== Oryza sativa Small ribosomal subunit protein uS7c (Os01g0100700) [A0A8J8Y851] ==

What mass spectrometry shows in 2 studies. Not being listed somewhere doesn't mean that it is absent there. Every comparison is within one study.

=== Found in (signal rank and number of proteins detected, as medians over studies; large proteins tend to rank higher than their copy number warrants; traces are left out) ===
leaf  no. 960 of 7700 (2 studies, 860 to 1100)
seed  no. 1900 of 6000 (1 study)

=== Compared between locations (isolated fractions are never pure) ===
seed vs leaf — Oryza sativa — 1.9× lower (n=3)